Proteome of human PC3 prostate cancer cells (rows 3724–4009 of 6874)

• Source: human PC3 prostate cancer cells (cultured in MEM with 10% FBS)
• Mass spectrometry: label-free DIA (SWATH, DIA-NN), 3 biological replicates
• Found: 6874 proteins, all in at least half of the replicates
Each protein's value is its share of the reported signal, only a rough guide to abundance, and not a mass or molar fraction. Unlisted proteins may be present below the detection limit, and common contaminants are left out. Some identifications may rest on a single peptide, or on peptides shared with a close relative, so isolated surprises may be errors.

| Rank | Gene name | Protein id | Amount (ppm) |
| --- | --- | --- | --- |
| 3724 | VPS39 | Q96JC1 | 29 |
| 3725 | ASAP2 | O43150 | 29 |
| 3726 | FAHD2A | Q96GK7 | 29 |
| 3727 | RBM7 | Q9Y580 | 29 |
| 3728 | INTS8 | Q75QN2 | 29 |
| 3729 | NCOA5 | Q9HCD5 | 29 |
| 3730 | RXRB | P28702 | 29 |
| 3731 | SUMF1 | Q8NBK3 | 29 |
| 3732 | TRAFD1 | O14545 | 29 |
| 3733 | PRKACB | P22694 | 29 |
| 3734 | WDR6 | Q9NNW5 | 29 |
| 3735 | CHM | P24386 | 29 |
| 3736 | NAA20 | P61599 | 29 |
| 3737 | LSM14A | Q8ND56 | 29 |
| 3738 | SUCO | Q9UBS9 | 29 |
| 3739 | PUDP | Q08623 | 29 |
| 3740 | OSBPL10 | Q9BXB5 | 29 |
| 3741 | URB2 | Q14146 | 29 |
| 3742 | RILPL1 | Q5EBL4 | 29 |
| 3743 | KIAA1217 | Q5T5P2 | 29 |
| 3744 | PCID2 | Q5JVF3 | 29 |
| 3745 | GTPBP4 | Q9BZE4 | 29 |
| 3746 | DCTD | P32321 | 29 |
| 3747 | IQSEC2 | Q5JU85 | 29 |
| 3748 | MRPL33 | O75394 | 29 |
| 3749 | PHAX | Q9H814 | 29 |
| 3750 | DAG1 | Q14118 | 29 |
| 3751 | RBM15B | Q8NDT2 | 29 |
| 3752 | BAIAP2 | Q9UQB8 | 29 |
| 3753 | RPAP1 | Q9BWH6 | 29 |
| 3754 | TOR1AIP2 | Q8NFQ8 | 29 |
| 3755 | PPP1R8 | Q12972 | 29 |
| 3756 | UACA | Q9BZF9 | 29 |
| 3757 | TSR3 | Q9UJK0 | 29 |
| 3758 | ZC3H14 | Q6PJT7 | 29 |
| 3759 | DST | Q03001 | 29 |
| 3760 | HOXB13 | Q92826 | 29 |
| 3761 | ANKRD17 | O75179 | 29 |
| 3762 | GTF2E2 | P29084 | 29 |
| 3763 | ARHGEF12 | Q9NZN5 | 29 |
| 3764 | PAF1 | Q8N7H5 | 29 |
| 3765 | RANBP9 | Q96S59 | 29 |
| 3766 | LARP7 | Q4G0J3 | 29 |
| 3767 | ESF1 | Q9H501 | 29 |
| 3768 | CWF19L1 | Q69YN2 | 29 |
| 3769 | SHC1 | P29353 | 29 |
| 3770 | NIP7 | Q9Y221 | 29 |
| 3771 | MTMR1 | Q13613 | 28 |
| 3772 | TUBGCP3 | Q96CW5 | 28 |
| 3773 | EIF4G3 | O43432 | 28 |
| 3774 | RAC3 | P60763 | 28 |
| 3775 | NDUFAF7 | Q7L592 | 28 |
| 3776 | ARMC6 | Q6NXE6 | 28 |
| 3777 | KIFC1 | Q9BW19 | 28 |
| 3778 | INTS5 | Q6P9B9 | 28 |
| 3779 | SNRNP27 | Q8WVK2 | 28 |
| 3780 | PIK3R4 | Q99570 | 28 |
| 3781 | LRRC14 | Q15048 | 28 |
| 3782 | KIF2C | Q99661 | 28 |
| 3783 | CALD1 | Q05682 | 28 |
| 3784 | STARD3NL | O95772 | 28 |
| 3785 | USP48 | Q86UV5 | 28 |
| 3786 | ANAPC4 | Q9UJX5 | 28 |
| 3787 | CD2BP2 | O95400 | 28 |
| 3788 | RBM27 | Q9P2N5 | 28 |
| 3789 | CIAO2B | Q9Y3D0 | 28 |
| 3790 | PHYKPL | Q8IUZ5 | 28 |
| 3791 | IREB2 | P48200 | 28 |
| 3792 | STK3 | Q13188 | 28 |
| 3793 | SEPTIN5 | Q99719 | 28 |
| 3794 | H6PD | O95479 | 28 |
| 3795 | CHMP4C | Q96CF2 | 28 |
| 3796 | GTPBP3 | Q969Y2 | 28 |
| 3797 | YTHDF2 | Q9Y5A9 | 28 |
| 3798 | CARS2 | Q9HA77 | 28 |
| 3799 | GPX1 | P07203 | 28 |
| 3800 | HEMK2 | Q9Y5N5 | 28 |
| 3801 | POLA2 | Q14181 | 28 |
| 3802 | FKBP5 | Q13451 | 28 |
| 3803 | SLC27A1 | Q6PCB7 | 28 |
| 3804 | WDR45 | Q9Y484 | 28 |
| 3805 | MCRIP1 | C9JLW8 | 28 |
| 3806 | PEX5 | P50542 | 28 |
| 3807 | NOL7 | Q9UMY1 | 28 |
| 3808 | VPS8 | Q8N3P4 | 28 |
| 3809 | TMEM104 | Q8NE00 | 28 |
| 3810 | ELOVL5 | Q9NYP7 | 28 |
| 3811 | B4GAT1 | O43505 | 28 |
| 3812 | SCRN3 | Q0VDG4 | 28 |
| 3813 | XXYLT1 | Q8NBI6 | 28 |
| 3814 | KCNN4 | O15554 | 28 |
| 3815 | PAAF1 | Q9BRP4 | 28 |
| 3816 | SCAMP1 | O15126 | 28 |
| 3817 | TRAPPC6B | Q86SZ2 | 28 |
| 3818 | AHCYL2 | Q96HN2 | 28 |
| 3819 | SETD7 | Q8WTS6 | 28 |
| 3820 | TAOK3 | Q9H2K8 | 28 |
| 3821 | SPAG1 | Q07617 | 28 |
| 3822 | MARS2 | Q96GW9 | 28 |
| 3823 | UBTD1 | Q9HAC8 | 28 |
| 3824 | FERMT1 | Q9BQL6 | 28 |
| 3825 | SMARCC1 | Q92922 | 28 |
| 3826 | AMZ2 | Q86W34 | 28 |
| 3827 | NF1 | P21359 | 28 |
| 3828 | UBR7 | Q8N806 | 28 |
| 3829 | LIPA | P38571 | 28 |
| 3830 | POGLUT1 | Q8NBL1 | 28 |
| 3831 | STARD10 | Q9Y365 | 28 |
| 3832 | COG7 | P83436 | 28 |
| 3833 | MTRES1 | Q9P0P8 | 28 |
| 3834 | RFC1 | P35251 | 28 |
| 3835 | LLGL1 | Q15334 | 28 |
| 3836 | PYCARD | Q9ULZ3 | 28 |
| 3837 | TGFB1I1 | O43294 | 28 |
| 3838 | RBM22 | Q9NW64 | 28 |
| 3839 | STBD1 | O95210 | 28 |
| 3840 | NMNAT1 | Q9HAN9 | 28 |
| 3841 | ARSA | P15289 | 28 |
| 3842 | TRIP4 | Q15650 | 28 |
| 3843 | TUBB8 | Q3ZCM7 | 28 |
| 3844 | SLC25A32 | Q9H2D1 | 28 |
| 3845 | BNIP3 | Q12983 | 28 |
| 3846 | LRRC8E | Q6NSJ5 | 28 |
| 3847 | CASK | O14936 | 28 |
| 3848 | TLK2 | Q86UE8 | 28 |
| 3849 | QPCTL | Q9NXS2 | 28 |
| 3850 | VPS13C | Q709C8 | 28 |
| 3851 | CRELD2 | Q6UXH1 | 28 |
| 3852 | ARIH2 | O95376 | 28 |
| 3853 | PSME4 | Q14997 | 28 |
| 3854 | YBEY | P58557 | 28 |
| 3855 | WARS2 | Q9UGM6 | 28 |
| 3856 | BCAP29 | Q9UHQ4 | 27 |
| 3857 | UTP18 | Q9Y5J1 | 27 |
| 3858 | HSP90AB2P | Q58FF8 | 27 |
| 3859 | TTC28 | Q96AY4 | 27 |
| 3860 | MRPL57 | Q9BQC6 | 27 |
| 3861 | SLC25A40 | Q8TBP6 | 27 |
| 3862 | INTS13 | Q9NVM9 | 27 |
| 3863 | UTP11 | Q9Y3A2 | 27 |
| 3864 | HIP1R | O75146 | 27 |
| 3865 | UEVLD | Q8IX04 | 27 |
| 3866 | CDC123 | O75794 | 27 |
| 3867 | KIAA0319L | Q8IZA0 | 27 |
| 3868 | PPM1H | Q9ULR3 | 27 |
| 3869 | MAN2A1 | Q16706 | 27 |
| 3870 | MICOS10 | Q5TGZ0 | 27 |
| 3871 | L1RE1 | Q9UN81 | 27 |
| 3872 | STRN4 | Q9NRL3 | 27 |
| 3873 | KIF1B | O60333 | 27 |
| 3874 | PHKG2 | P15735 | 27 |
| 3875 | ARL6IP1 | Q15041 | 27 |
| 3876 | APOL2 | Q9BQE5 | 27 |
| 3877 | KCTD12 | Q96CX2 | 27 |
| 3878 | PLEKHA5 | Q9HAU0 | 27 |
| 3879 | SIRT3 | Q9NTG7 | 27 |
| 3880 | AGAP1 | Q9UPQ3 | 27 |
| 3881 | MAP4K4 | O95819 | 27 |
| 3882 | BSDC1 | Q9NW68 | 27 |
| 3883 | ARGLU1 | Q9NWB6 | 27 |
| 3884 | NUMBL | Q9Y6R0 | 27 |
| 3885 | IDI1 | Q13907 | 27 |
| 3886 | ERCC2 | P18074 | 27 |
| 3887 | SORL1 | Q92673 | 27 |
| 3888 | PARG | Q86W56 | 27 |
| 3889 | SARS2 | Q9NP81 | 27 |
| 3890 | PMF1 | Q6P1K2 | 27 |
| 3891 | FBXL18 | Q96ME1 | 27 |
| 3892 | ZFTRAF1 | P0DTL6 | 27 |
| 3893 | USP46 | P62068 | 27 |
| 3894 | WASHC2A | Q641Q2 | 27 |
| 3895 | EP400 | Q96L91 | 27 |
| 3896 | GLYR1 | Q49A26 | 27 |
| 3897 | NDUFAF1 | Q9Y375 | 27 |
| 3898 | MINPP1 | Q9UNW1 | 27 |
| 3899 | KYAT1 | Q16773 | 27 |
| 3900 | SEL1L | Q9UBV2 | 27 |
| 3901 | NELFCD | Q8IXH7 | 27 |
| 3902 | MTX3 | Q5HYI7 | 27 |
| 3903 | MOB3A | Q96BX8 | 27 |
| 3904 | GTF3C4 | Q9UKN8 | 27 |
| 3905 | LAD1 | O00515 | 27 |
| 3906 | ENDOG | Q14249 | 27 |
| 3907 | SBNO1 | A3KN83 | 27 |
| 3908 | CDH11 | P55287 | 27 |
| 3909 | DFFB | O76075 | 27 |
| 3910 | MRPL35 | Q9NZE8 | 27 |
| 3911 | TMEM161A | Q9NX61 | 27 |
| 3912 | HDHD3 | Q9BSH5 | 27 |
| 3913 | ESRP2 | Q9H6T0 | 27 |
| 3914 | SCARB1 | Q8WTV0 | 27 |
| 3915 | COA3 | Q9Y2R0 | 27 |
| 3916 | EPB41 | P11171 | 27 |
| 3917 | TMEM9 | Q9P0T7 | 27 |
| 3918 | SFXN5 | Q8TD22 | 27 |
| 3919 | PEA15 | Q15121 | 27 |
| 3920 | SLC35B4 | Q969S0 | 27 |
| 3921 | AGA | P20933 | 27 |
| 3922 | CDK6 | Q00534 | 27 |
| 3923 | MLH1 | P40692 | 27 |
| 3924 | OTULIN | Q96BN8 | 27 |
| 3925 | SNX17 | Q15036 | 27 |
| 3926 | PXDN | Q92626 | 27 |
| 3927 | PVR | P15151 | 27 |
| 3928 | DNAJB4 | Q9UDY4 | 27 |
| 3929 | RBIS | Q8N0T1 | 27 |
| 3930 | MVK | Q03426 | 27 |
| 3931 | ADAM9 | Q13443 | 27 |
| 3932 | ORC5 | O43913 | 27 |
| 3933 | ILKAP | Q9H0C8 | 27 |
| 3934 | EIF4E2 | O60573 | 27 |
| 3935 | GDAP2 | Q9NXN4 | 27 |
| 3936 | RNF14 | Q9UBS8 | 27 |
| 3937 | BLOC1S4 | Q9NUP1 | 27 |
| 3938 | GOLIM4 | O00461 | 27 |
| 3939 | GGA3 | Q9NZ52 | 27 |
| 3940 | LRRC8A | Q8IWT6 | 27 |
| 3941 | DOCK4 | Q8N1I0 | 27 |
| 3942 | TXLNG | Q9NUQ3 | 27 |
| 3943 | SRBD1 | Q8N5C6 | 27 |
| 3944 | SNX4 | O95219 | 27 |
| 3945 | SLC29A1 | Q99808 | 27 |
| 3946 | UHRF2 | Q96PU4 | 26 |
| 3947 | ARHGEF11 | O15085 | 26 |
| 3948 | SUMO3 | P55854 | 26 |
| 3949 | CUL7 | Q14999 | 26 |
| 3950 | EMC9 | Q9Y3B6 | 26 |
| 3951 | EPHB3 | P54753 | 26 |
| 3952 | PPT1 | P50897 | 26 |
| 3953 | NOP14 | P78316 | 26 |
| 3954 | CXorf38 | Q8TB03 | 26 |
| 3955 | ATAD2 | Q6PL18 | 26 |
| 3956 | TAF2 | Q6P1X5 | 26 |
| 3957 | EEPD1 | Q7L9B9 | 26 |
| 3958 | SLC35A1 | P78382 | 26 |
| 3959 | LANCL2 | Q9NS86 | 26 |
| 3960 | GORASP1 | Q9BQQ3 | 26 |
| 3961 | FUCA2 | Q9BTY2 | 26 |
| 3962 | PWP1 | Q13610 | 26 |
| 3963 | XRCC1 | P18887 | 26 |
| 3964 | ZDHHC13 | Q8IUH4 | 26 |
| 3965 | WDR13 | Q9H1Z4 | 26 |
| 3966 | OSBPL3 | Q9H4L5 | 26 |
| 3967 | CHMP6 | Q96FZ7 | 26 |
| 3968 | ATP6V1F | Q16864 | 26 |
| 3969 | ARID2 | Q68CP9 | 26 |
| 3970 | NOC4L | Q9BVI4 | 26 |
| 3971 | CDK16 | Q00536 | 26 |
| 3972 | THTPA | Q9BU02 | 26 |
| 3973 | DIDO1 | Q9BTC0 | 26 |
| 3974 | NRF1 | Q16656 | 26 |
| 3975 | AATF | Q9NY61 | 26 |
| 3976 | SHOC2 | Q9UQ13 | 26 |
| 3977 | NSA2 | O95478 | 26 |
| 3978 | DAGLB | Q8NCG7 | 26 |
| 3979 | ARL6IP4 | Q66PJ3 | 26 |
| 3980 | SPRED1 | Q7Z699 | 26 |
| 3981 | SLC35A3 | Q9Y2D2 | 26 |
| 3982 | MRPS30 | Q9NP92 | 26 |
| 3983 | CHCHD2P9/CHCHD2 | Q5T1J5 | 26 |
| 3984 | UBAC2 | Q8NBM4 | 26 |
| 3985 | ATG2A | Q2TAZ0 | 26 |
| 3986 | LIG3 | P49916 | 26 |
| 3987 | NIBAN1 | Q9BZQ8 | 26 |
| 3988 | PPP3CC | P48454 | 26 |
| 3989 | STK10 | O94804 | 26 |
| 3990 | TRIP11 | Q15643 | 26 |
| 3991 | ABHD6 | Q9BV23 | 26 |
| 3992 | PGPEP1 | Q9NXJ5 | 26 |
| 3993 | WDR70 | Q9NW82 | 26 |
| 3994 | MCAT | Q8IVS2 | 26 |
| 3995 | STK17A | Q9UEE5 | 26 |
| 3996 | RGPD3 | A6NKT7 | 26 |
| 3997 | SYNE2 | Q8WXH0 | 26 |
| 3998 | PLA2G4A | P47712 | 26 |
| 3999 | POP1 | Q99575 | 26 |
| 4000 | PPP1R18 | Q6NYC8 | 26 |
| 4001 | CAMK2B | Q13554 | 26 |
| 4002 | ALKBH5 | Q6P6C2 | 26 |
| 4003 | TERF2IP | Q9NYB0 | 26 |
| 4004 | GALNT6 | Q8NCL4 | 26 |
| 4005 | SLCO4A1 | Q96BD0 | 26 |
| 4006 | WDR4 | P57081 | 26 |
| 4007 | ANAPC5 | Q9UJX4 | 26 |
| 4008 | DENND3 | A2RUS2 | 26 |
| 4009 | TMUB1 | Q9BVT8 | 26 |